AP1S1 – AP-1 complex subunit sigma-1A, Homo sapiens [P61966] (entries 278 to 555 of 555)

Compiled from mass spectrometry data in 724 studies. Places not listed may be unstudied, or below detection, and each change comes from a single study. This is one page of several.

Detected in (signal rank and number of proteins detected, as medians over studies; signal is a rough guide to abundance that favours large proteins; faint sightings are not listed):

  HL-60 cells | #2900 of 5600 (2 studies, 2800 to 3100)
  mesangial cells | #3200 of 6800 (1 study)
  SaOS-2 cells | #3300 of 7000 (1 study)
  Panc-1 cells | #3300 of 7200 (4 studies, 1900 to 4800)
  ileum | #2300 of 3500 (1 study)
  mammary epithelial and breast cancer cell lines | #2600 of 4300 (1 study)
  MDA-MB-231 cells | #3000 of 5700 (18 studies, middle half 2400 to 3400)
  lung adenocarcinoma cells | #3400 of 7100 (2 studies, 2600 to 4100)
  vertebra bone marrow | #2900 of 5400 (1 study)
  BT-549 cells | #3100 of 5900 (2 studies, 2700 to 3400)
  prefrontal cortex | #3700 of 8500 (1 study)
  HCT116 cells | #3200 of 6300 (18 studies, middle half 2900 to 4400)
  urinary bladder | #2700 of 4600 (1 study)
  hepatocyte spheroids | #2300 of 3400 (2 studies, 2200 to 2500)
  colon mucosa | #2700 of 4600 (2 studies, 2500 to 3000)
  CCRF-CEM cells | #2400 of 3600 (1 study)
  mature monocyte-derived dendritic cells (Homo sapiens with human herpesvirus 1) | #2500 of 3800 (1 study)
  pericytes | #3200 of 6500 (1 study)
  induced pluripotent stem cells | #3600 of 7900 (8 studies, middle half 2900 to 4500)
  MEG-01 cells | #3400 of 7300 (2 studies, 2600 to 4300)
  OCI-AML3 cells | #2900 of 5100 (2 studies, 1600 to 4100)
  soleus muscle | #3100 of 5800 (1 study)
  tumor | #3200 of 6200 (1 study)
  A673 cells | #3200 of 6300 (1 study)
  AML cells | #3100 of 6000 (3 studies, 2800 to 3400)
  LGG275 astrocytoma cells | #3000 of 5300 (1 study)
  MRC-5 cells | #3100 of 5900 (1 study)
  mature monocyte-derived dendritic cells | #2500 of 3800 (1 study)
  N/TERT keratinocytes | #2800 of 4700 (1 study)
  SUM159PT cells | #3000 of 5600 (4 studies, 1800 to 4900)
  THP-1 cells | #3200 of 6100 (4 studies, 2700 to 4300)
  patient-derived glioblastoma cells | #2600 of 4100 (1 study)
  luminal progenitor cells | #3100 of 5800 (1 study)
  brainstem | #2600 of 4000 (1 study)
  DKFZ-BT40 cells | #3100 of 5600 (1 study)
  PeTa cells | #2500 of 3700 (1 study)
  testis | #3100 of 5700 (1 study)
  Calu-3 cells (Homo sapiens with Severe acute respiratory syndrome coronavirus 2) | #3600 of 7400 (3 studies, 3200 to 4800)
  IMR-90 cells | #3600 of 7500 (1 study)
  MM.1S cells | #3400 of 6800 (5 studies, 3200 to 3800)
  hippocampus | #2900 of 4800 (3 studies, 2500 to 3100)
  ERα-CALUX cells | #2900 of 4700 (1 study)
  melanoma | #3600 of 7300 (3 studies, 3000 to 4000)
  dental pulp stem cells | #2800 of 4400 (1 study)
  CA1 region of hippocampus | #3100 of 5300 (1 study)
  peripheral blood AML blasts | #3100 of 5500 (1 study)
  astrocytes | #2900 of 4800 (2 studies, 2300 to 3500)
  mature monocyte-derived dendritic cells (Homo sapiens with human herpesvirus 2) | #2600 of 3800 (1 study)
  SK-N-BE(2) cells | #3500 of 6800 (2 studies, 2900 to 4100)
  gingival fibroblasts (Homo sapiens with Human alphaherpesvirus 1) | #3000 of 5200 (1 study)
  A549 cells (Homo sapiens with Influenza B virus) | #3100 of 5300 (1 study)
  hepatocytes | #2900 of 4800 (4 studies, 1800 to 3500)
  head and neck squamous cell carcinoma tumor | #4100 of 9200 (1 study)
  AsPC-1 cells | #3500 of 6700 (1 study)
  Huh7 cells (Homo sapiens with Severe acute respiratory syndrome coronavirus 2) | #3700 of 7600 (1 study)
  Flp-In 293 cells | #3700 of 7700 (1 study)
  RCC4 cells | #3400 of 6300 (1 study)
  induced hepatocytes | #3300 of 5900 (1 study)
  MRC-5 cells (Homo sapiens with Simian adenovirus Y25 with Severe acute respiratory syndrome coronavirus 2) | #3300 of 5900 (1 study)
  SW620 cells | #3500 of 6700 (4 studies, 1900 to 4800)
  Calu-3 cells | #3700 of 7400 (2 studies, 3600 to 3800)
  HEK293 cells | #3600 of 7100 (22 studies, middle half 2900 to 4500)
  urothelial cells (Homo sapiens with BK polyomavirus) | #3700 of 7500 (1 study)
  renal proximal tubular epithelial cells (Homo sapiens with BK polyomavirus) | #3700 of 7500 (1 study)
  COR-L24 cells | #4000 of 8500 (1 study)
  U937 cells | #3200 of 5400 (2 studies, 2600 to 3800)
  Ewing sarcoma xenograft tumors (Homo sapiens with Mus musculus) | #3200 of 5600 (1 study)
  renal proximal tubular epithelial cells | #3800 of 7500 (1 study)
  A549-hACE2 cells (Homo sapiens with Severe acute respiratory syndrome coronavirus 2) | #3500 of 6700 (1 study)
  monocyte-derived mature dendritic cells (Homo sapiens with Human alphaherpesvirus 2) | #2700 of 3900 (1 study)
  tumor pericytes | #3200 of 5600 (1 study)
  A549-hACE2 cells | #3600 of 6700 (1 study)
  urothelial cells | #3800 of 7500 (1 study)
  UM-UC-3 cells | #3100 of 5200 (1 study)
  DAOY cells | #3400 of 5900 (2 studies, 2000 to 4700)
  ovarian carcinoma | #2900 of 4400 (1 study)
  neural stem cells | #4000 of 8400 (2 studies, 3600 to 4500)
  U1 cells (Homo sapiens with Human immunodeficiency virus 1) | #3500 of 6400 (1 study)
  MDA-MB-231-LM2 cells | #3300 of 5600 (1 study)
  K562 cells | #3500 of 6200 (17 studies, middle half 3200 to 3900)
  HFFF-TERT fibroblasts (Homo sapiens with Human betaherpesvirus 5) | #3700 of 7000 (2 studies, 3200 to 4200)
  BT40 cells | #3000 of 4600 (1 study)
  stem cell-derived islets | #3100 of 4700 (1 study)
  lung microvascular endothelial cells | #3000 of 4600 (1 study)
  T24 cells | #3400 of 5700 (3 studies, 540 to 3700)
  iPSC-derived astrocytes | #3700 of 6900 (3 studies, 3400 to 4600)
  OCI-Ly1 cells | #4000 of 7900 (1 study)
  RPE1 cells | #3200 of 5100 (2 studies, 3000 to 3400)
  GP2d cells | #3500 of 6200 (1 study)
  SU.86.86 cells | #4000 of 7900 (1 study)
  endothelial cells | #3000 of 4300 (1 study)
  iPSC-derived microglia | #3700 of 6700 (2 studies, 3000 to 4500)
  HEL cells | #3400 of 5500 (1 study)
  Hs 578T cells | #3400 of 5600 (2 studies, 3200 to 3700)
  N/TERT-1 keratinocytes | #3800 of 6900 (1 study)
  JHOC-5 cells | #3800 of 6900 (2 studies, 2700 to 4900)
  liver spheroids | #3500 of 5900 (1 study)
  OV231 cells | #3900 of 7200 (1 study)
  synovial fibroblasts | #3600 of 6000 (1 study)
  SW480 cells | #3900 of 6900 (5 studies, 2200 to 4400)
  ARPE-19 cells | #3800 of 6600 (2 studies, 2200 to 5300)
  iPSC-derived cardiomyocytes | #4300 of 8800 (2 studies, 3400 to 5300)
  cardiac organoids | #3800 of 6600 (1 study)
  pericytes (Homo sapiens with Human immunodeficiency virus 1 with Severe acute respiratory syndrome coronavirus 2) | #3700 of 6500 (1 study)
  MD55A3 cells | #4100 of 7700 (1 study)
  giant cell tumor of bone cells | #3900 of 7000 (1 study)
  breast | #3800 of 6600 (2 studies, 3600 to 3900)
  Huh7 cells (Homo sapiens with SARS coronavirus) | #3800 of 6500 (1 study)
  coronary artery endothelial cells | #3200 of 4800 (1 study)
  proximal tubular epithelial cells | #3700 of 6400 (1 study)
  dermal lymphatic endothelial cells | #3200 of 4600 (1 study)
  QBI-293 cells | #3900 of 7000 (1 study)
  peripheral blood leukemia cells | #3500 of 5600 (3 studies, 3000 to 3800)
  293T cells | #4100 of 7600 (1 study)
  293T cells (Homo sapiens with Severe acute respiratory syndrome coronavirus 2) | #4100 of 7600 (1 study)
  A549-ACE2 cells (Homo sapiens with Severe acute respiratory syndrome-related coronavirus) | #3300 of 4800 (1 study)
  pericytes (Homo sapiens with Severe acute respiratory syndrome coronavirus 2) | #3800 of 6500 (1 study)
  HCCLM3 cells | #3600 of 5800 (1 study)
  pancreas | #3800 of 6300 (2 studies, 3600 to 3900)
  medulloblastoma | #4200 of 7700 (2 studies, 3600 to 4900)
  PL-21 cells | #3600 of 5700 (1 study)
  KYSE-270 cells | #4400 of 8300 (1 study)
  NB4 cells | #3700 of 6000 (1 study)
  entorhinal cortex | #3300 of 4800 (1 study)
  Ewing sarcoma cells | #4100 of 7300 (1 study)
  HaCaT cells | #4500 of 8400 (3 studies, 2900 to 4500)
  midbrain organoids | #3900 of 6300 (1 study)
  PEO1 cells | #3900 of 6300 (1 study)
  pancreatic stroma | #3600 of 5300 (1 study)
  HFFF-TERT fibroblasts (Homo sapiens with Vaccinia virus) | #4000 of 6500 (2 studies, 3200 to 4700)
  neural progenitor cells | #4300 of 7500 (2 studies, 3600 to 4900)
  NALM-6 cells | #4500 of 8100 (1 study)
  HFFF-TERT fibroblasts | #4000 of 6400 (2 studies, 3200 to 4700)
  LM3 cells | #3600 of 5300 (1 study)
  SK-MEL-2 cells | #4000 of 6600 (1 study)
  ovarian clear cell carcinoma cells | #3900 of 6100 (1 study)
  bone marrow plasma cells | #4000 of 5900 (1 study)
  peripheral blood mononuclear cells | #4100 of 6300 (1 study)
  iPSC-derived midbrain progenitor cells | #4200 of 6700 (1 study)
  HEL92.1.7 cells | #4000 of 5800 (1 study)
  SK-MEL-28 cells | #5400 of 11000 (1 study)
  hepatic stellate cells | #4200 of 6400 (1 study)
  embryonic stem cells | #5000 of 9300 (2 studies, 4700 to 5400)
  OCI-AML2 cells | #4100 of 6100 (1 study)
  thoracic aorta | #4300 of 6800 (1 study)
  WM239A cells | #4500 of 7200 (1 study)
  SKM-1 cells | #4100 of 6000 (1 study)
  PSN1 cells | #5000 of 8900 (1 study)
  gastric cancer cell lines | #4700 of 7500 (1 study)
  fibroblasts (Homo sapiens with Murine respirovirus) | #4600 of 7300 (1 study)
  HaCaT cells (Homo sapiens with Human alphaherpesvirus 1) | #4400 of 6600 (1 study)
  medulloblastoma tumor | #4900 of 8300 (1 study)
  embryoid bodies | #5200 of 9000 (1 study)
  cortical organoids | #4200 of 6100 (1 study)
  MCF7 and T47D cells | #4700 of 7400 (1 study)
  fibroblasts (Homo sapiens with human cytomegalovirus) | #4500 of 6600 (1 study)
  cervical squamous cell carcinoma cells | #4400 of 6300 (1 study)
  osteosarcoma cells | #4700 of 7100 (1 study)
  iPSC-derived neuronal cells | #4900 of 7600 (1 study)
  iPSC-derived astrocytes (Homo sapiens with JC polyomavirus) | #4900 of 7600 (1 study)
  SNU-423 cells | #4600 of 6600 (1 study)
  valve interstitial cells | #5000 of 7600 (1 study)
  iPSC-derived neural cells | #5200 of 8300 (1 study)
  synovial membrane | #4800 of 7000 (1 study)
  MEL202 R625G-DEG cells | #5400 of 7900 (1 study)
  JJN-3 cells | #5800 of 8400 (1 study)
  SNU-C5 cells (Homo sapiens with Escherichia coli) | #6100 of 9100 (1 study)

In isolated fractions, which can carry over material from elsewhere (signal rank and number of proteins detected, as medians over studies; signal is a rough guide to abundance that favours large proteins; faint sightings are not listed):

  RT4 cells, amyloid fraction | #250 of 1300 (1 study)
  HT-1197 cells, amyloid fraction | #420 of 1500 (1 study)
  U2OS cells, microtubule-enriched residue | #780 of 2800 (1 study)
  A549 cells, late endosomes (Homo sapiens with Influenza A virus) | #1300 of 7200 (1 study)
  ARPE-19 cells, early endosomes | #770 of 2600 (1 study)
  BEAS-2B cells, cytoplasm | #1000 of 3800 (1 study)
  IMR-90 cells, insoluble fraction | #1500 of 7300 (1 study)
  neuroblastoma xenograft, plasma membrane | #1200 of 4300 (1 study)
  K562 cells, lysosomes | #1100 of 3700 (1 study)
  NGP cells, plasma membrane | #1600 of 5500 (1 study)
  naive pluripotent stem cells, chromatin | #1600 of 5600 (1 study)
  A549 cells, early endosomes (Homo sapiens with Influenza A virus) | #1900 of 7400 (1 study)

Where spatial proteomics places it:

  cytosol, including cytoskeleton | MCF7 cells, NCI-H322 cells, U251 cells
  cytosol | NCI-H1568 cells, NCI-H2009 cells

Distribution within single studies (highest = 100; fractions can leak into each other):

  pleura cancer cell lines 100, kidney cancer cell lines 77, breast cancer cell lines 76, stomach cancer cell lines 71, down to bone cancer cell lines 34
  MCF7 cells 100, BT-20 cells 96, HCC1419 cells 94, T47D cells 60, down to HCC38 cells 39
  RKO cells 100, HT-29 cells 20, induced pluripotent stem cells 14
  foreskin fibroblasts 100, embryoid bodies 46, embryonic stem cells 40
  foreskin fibroblasts 100, embryoid bodies 97, embryonic stem cells 45
  A-498 cells 100, Caki-1 cells 90, ACHN cells 80, Caki-2 cells 42
  G-361 cells 100, RPMI-7951 cells 97, A375 cells 92, SK-MEL-1 cells 90, down to SH-4 cells 44
  TT cells 100, COR-L24 cells 61, SU.86.86 cells 53, KYSE-270 cells 39
  iPSC-derived endothelial cells 100, HUVEC 91, induced pluripotent stem cells 29
  Huh7 cells 100, HuH-1 cells 84, HepG2 cells 79, PH5CH hepatocytes 67, down to SNU-182 cells 25
  MCF7 cells 100, NCI-H2030 cells 94, NCI-H1975 cells 63, Jurkat cells 59, down to SK-MEL-2 cells 19
  SW1990 cells 100, AsPC-1 cells 47, PANC-1 cells 23, Panc 10.05 cells 12, down to HPAC cells 10
  Huh7 cells 100, HuH-1 cells 84, HepG2 cells 79, PH5CH-LTm cells 69, down to SNU-182 cells 25

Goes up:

  22Rv1 prostate cancer cells vs benign RWPE-1 cells, both in MEM, in human 22Rv1 prostate cancer cells vs human RWPE-1 benign prostate epithelial cells: 2.4x (n=3)
  EBV infection (4 days) vs uninfected, in primary B cells isolated from human peripheral blood and cultured: 2x (n=3)
  EBV infection (7 days) vs uninfected, in primary B cells isolated from human peripheral blood and cultured: 1.8x (n=3)
  EBV infection (14 days) vs uninfected, in primary B cells isolated from human peripheral blood and cultured: 1.8x (n=3)
  triple-negative breast tumor vs matched adjacent non-tumor tissue, in surgically resected breast tissue from patients with triple-negative breast cancer: 3x (n=9)
  SARS-CoV-2 infection (24 h) vs mock, in human Calu-3 cells: 1.4x (n=3)
  covalent PIN1 inhibitor CL41 vs DMSO, in cultured human cells: 1.4x (n=2)
  covalent PIN1 inhibitor CL71 vs DMSO, in cultured human cells: 1.4x (n=2)
  120 days of differentiation vs undifferentiated stem cells, in human neocortex-derived neuroepithelial stem cell cultures: 2.9x (n=2)
  embryoid body differentiation vs undifferentiated stem cells, in embryoid bodies differentiated from human HS980 embryonic stem cells vs human HS980 embryonic stem cells: 2.1x (n=3)
  heat shock vs control, in crude chromatin fraction of human HEK293 cells: 1.5x (n=3)
  heat shock followed by recovery vs control, in crude chromatin fraction of human HEK293 cells: 1.8x (n=3)
  ATP5MG-tFT expression vs no fusion protein, in human HEK293 Flp-In T-REx cells: quantified only in ATP5MG-tFT (n=4)
  SDHA knockout vs control, in human HEK293 cells: 1.7x (n=3)
  day 20 of HC3X differentiation vs day 0 undifferentiated, in human induced pluripotent stem cells undergoing hepatogenic differentiation: 3.5x (n=4)
  elesclomol with CuCl2 vs vehicle (DMSO), in human HT-1080 fibrosarcoma cells: 1.6x (n=3)
  Zika virus infection vs mock, in empty-vector control cells, in human Huh7.5 hepatoma cells transduced with lentivirus: 1.9x (n=4)
  dengue virus 2 infection vs mock, in empty-vector control cells, in human Huh7.5 hepatoma cells transduced with lentivirus: 1.7x (n=5)
  replicative senescent vs proliferative, in NP-40-insoluble fraction of human IMR90 lung fibroblasts: 1.6x (n=4)
  replicative senescent vs proliferative, both ATP-supplemented, in NP-40-insoluble fraction of human IMR90 lung fibroblasts: 1.6x (n=4)
  replicative senescent vs proliferative, both ATP-supplemented, in NP-40-soluble fraction of human IMR90 lung fibroblasts: 1.6x (n=4)
  hydrogen peroxide (2 h, lysed 24 h later) vs untreated, in proliferative early-passage human IMR90 lung fibroblasts: 1.8x (n=3)
  induced hepatocytes vs iPSCs, both control, in induced hepatocytes differentiated from human iPSCs in culture vs human induced pluripotent stem cells: 4.1x (n=5)
  day 1 vs day 0 of neuronal differentiation, in H9 human embryonic stem cells differentiating into induced neurons by NGN2 induction: 1.3x (n=2)
  day 2 vs day 0 of neuronal differentiation, in H9 human embryonic stem cells differentiating into induced neurons by NGN2 induction: 1.5x (n=2)
  day 4 vs day 0 of neuronal differentiation, in H9 human embryonic stem cells differentiating into induced neurons by NGN2 induction: 1.8x (n=2)
  day 6 vs day 0 of neuronal differentiation, in H9 human embryonic stem cells differentiating into induced neurons by NGN2 induction: 1.5x (n=2); this study has 3 more such comparisons
  day 7 of neuronal induction vs undifferentiated iPSCs, in human iPSC-derived cells carrying doxycycline-inducible NGN2, cultured feeder-free: 1.8x (n=3)
  day 14 of neuronal induction vs undifferentiated iPSCs, in human iPSC-derived cells carrying doxycycline-inducible NGN2, cultured feeder-free: 1.6x (n=3)
  iPSC-derived endothelial cells (day 21) vs undifferentiated iPSCs, in human iPSC-derived endothelial cells vs human induced pluripotent stem cells: 3.6x (n=3)
  day 17 of differentiation vs day 0, in human induced pluripotent stem cells differentiated into keratinocytes in culture: 2.8x (n=5)
  10 nM obatoclax (24 h) vs DMSO, in P525L mutant FUS-eGFP neurons, in iPSC-derived neurons expressing FUS-eGFP: 8.5x
  day 21 of differentiation vs day 0 iPSCs, in human Ff-I01 iPSCs differentiated into hepatocyte-like cells in 2D culture: 2.4x (n=3)
  basal-out suspension culture vs Matrigel culture, both in differentiation medium for 6 days, in human jejunal enteroids derived from adult stem cells: 1.6x (n=4)
  chronic BRAF-inhibitor resistant vs parental, both DMSO-treated, in human K029A melanoma cells: 1.9x (n=3)
  LNCaP prostate cancer cells vs benign RWPE-1 cells, both in MEM, in human LNCaP prostate cancer cells vs human RWPE-1 benign prostate epithelial cells: 1.7x (n=3)
  10 nM R1881 vs ethanol vehicle, in human LNCaP cells grown in charcoal-stripped serum medium: 1.9x (n=3)
  TGF-β1 (10 days) vs untreated, in human MCF10A cells: 1.4x (n=2)
  palbociclib (7 days) vs DMSO, in serum-free culture medium of human MDA-MB-231 breast cancer cells: 1.5x (n=3)
  formalin-fixed paraffin-embedded vs fresh frozen preservation, in WHO grade I meningioma tumour tissue from patients: 1.5x (n=8)
  PMA (96 h) vs untreated, in human MO3.13 oligodendroglial cell line: 1.9x (n=3)
  IGF1 supplementation vs none, day 10 of differentiation, in primary human myotubes differentiated in culture from skeletal muscle myoblasts in serum-free medium: 1.6x (n=4)
  day 59 duct-like organoids vs day 13 pancreatic progenitors, in pancreatic cells differentiated in vitro from human embryonic stem cell line HUES8: 1.6x (n=3)
  miR-143 mimic vs scrambled control miRNA, in primary human retinal endothelial cells: 1.5x (n=4)
  48 h after enzymatic dissociation vs undissociated monolayer, in human induced pluripotent stem cell-derived retinal pigment epithelium monolayers: 1.8x (n=3)
  palbociclib alone (enlarged) vs palbociclib plus Torin1 for 6 days, in human RPE1 cells arrested in G1 with palbociclib: 1.3x (n=3)

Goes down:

  ITM2B knockdown vs control, in migrasomes purified from human 786-O renal carcinoma cells: 2.5x (n=3)
  influenza A virus infection (18 h) vs mock, in human A549 cells: 2.4x (n=3)
  HIV-1 and SARS-CoV-2 co-infection vs mock, in primary human brain astrocytes cultured from healthy cortical tissue: 1.4x (n=3)
  Plasmax vs DMEM culture medium, in human CRL-1620 brain cancer cells: quantified only in DMEM (n=3)
  Alzheimer's disease (Braak 4-6) vs non-demented controls (Braak 0-3), in frontal cortex tissue homogenates from human donors: 1.7x (n=30)
  cerebral amyloid angiopathy vs non-demented controls (Braak 0-3), in frontal cortex tissue homogenates from human donors: 1.8x (n=5)
  HNF4A DNA-binding domain deletion vs wild type, at day 9, in hepatic progenitor cells (day 9 of differentiation) derived from human embryonic stem cells: 1.5x (n=4)
  PHD2 and GSTP1 double knockout vs control, in human HT29 colorectal cancer cells: 1.5x (n=3)
  iPSC 201B7 vs parental dermal fibroblasts, in human induced pluripotent stem cells 201B7 vs human dermal fibroblasts HDF1388 in culture: 2.9x (n=3)
  day 10 vs day 1 of differentiation, without IGF1, in primary human myotubes differentiated in culture from skeletal muscle myoblasts in serum-free medium: 1.6x (n=4)
  500 nM brequinar (7 days) vs DMSO, in human PaTu-8902 pancreatic cancer cells: 1.5x (n=3)
  5 uM brequinar (7 days) vs DMSO, in human PaTu-8902 pancreatic cancer cells: 1.3x (n=3)
  day 8 vs day 0 of neuronal induction, 2D culture, in human ReNcell neural stem cells differentiated into neurons: 1.7x (n=2)
  day 18 vs day 0 of neuronal induction, 2D culture, in human ReNcell neural stem cells differentiated into neurons: 1.7x (n=2)
  day 8 vs day 0 of neuronal induction, 3D culture, in human ReNcell neural stem cells differentiated into neurons: 1.5x (n=2)
  day 18 vs day 0 of neuronal induction, 3D culture, in human ReNcell neural stem cells differentiated into neurons: 1.7x (n=2)
  SW620 vs SW480 cells, in human SW620 colorectal adenocarcinoma cells vs human SW480 colorectal adenocarcinoma cells: 1.4x (n=3)
  PMA-differentiated M0 macrophages vs undifferentiated THP-1 monocytes, in PMA-differentiated human THP-1 macrophages vs human THP-1 cells: 1.9x (n=3)
  H2O2 (60 min) vs untreated, in chromatin fraction of human U2OS cells: 1.8x (n=4)

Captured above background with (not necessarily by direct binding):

  EGFP-MAST1 truncation mast27 pull-down vs EGFP alone, in GFP-Trap pull-downs from human HEK293 cells overexpressing EGFP-tagged constructs: quantified only in MAST1 trunc 27 (n=3)
  EGFP-MAST1 truncation mast116 pull-down vs EGFP alone, in GFP-Trap pull-downs from human HEK293 cells overexpressing EGFP-tagged constructs: quantified only in MAST1 trunc 116 (n=3)
  Flag-CDR1 pull-down vs parental cell pull-down, in anti-FLAG pull-downs from human HEK293T cells expressing Flag-CDR1 vs anti-FLAG pull-downs from parental human HEK293T cells: quantified only in CDR1 bait (n=3)
  StcE E447D pull-down vs unenriched lysate, in StcE E447D mucin pull-downs from human OVCAR-3 ovarian cancer cell lysate vs human OVCAR-3 ovarian cancer cell lysate: 11x (n=3)

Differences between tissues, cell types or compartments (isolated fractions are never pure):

  late vs early endosomes, infected without amphotericin B, in Homo sapiens A549 cells: 1.8x higher (n=3)
  immune-enriched vs tumor-enriched cellular neighborhood, in archival FFPE triple-negative breast cancer tissue, laser-microdissected cellular neighborhoods: 1.7x lower (n=4)
  nucleus vs cytosol, resting cells, in Homo sapiens CD4+ T cells: 3.1x lower (n=3)
  isolated cerebral vessels vs bulk cortical tissue, in cortical brain tissue of healthy adult humans: 3.5x lower (n=4)
  exomeres vs extracellular vesicle pellet, 2D culture, in conditioned medium of human DiFi colorectal cancer cells: quantified only in Exomere 2D (n=3)
  foreskin fibroblasts vs H9 embryonic stem cells, in Homo sapiens: 2.5x higher (n=3)
  foreskin fibroblasts vs HS980 embryonic stem cells, in Homo sapiens: 2.2x higher (n=3)
  HCT116 vs HCT15 cells, both with BSA vehicle, in Homo sapiens: 2.3x lower (n=6)
  nuclear fraction vs cytoplasmic fraction, in Homo sapiens HEK293F cells: 1.9x lower (n=4)
  HUVECs vs iPSCs, in Homo sapiens: 3.2x higher (n=3)
  liver sinusoidal endothelial cells vs hepatocytes, in Homo sapiens: 3.3x lower (n=3)
  stroma vs tumor epithelium, in Homo sapiens: 2x lower (n=15)
  RKO cells vs iPSCs, in Homo sapiens: 7x higher (n=3)

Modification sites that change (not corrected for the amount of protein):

  S147 phosphorylation (P61966): activation for 18 h vs unstimulated, in human Jurkat T cells: 1.7x higher (n=3)
  S147 phosphorylation (P61966): 2 µM rosiglitazone vs solvent control, in differentiated human SGBS adipocytes at day 12: quantified only in rosiglitazone (n=4)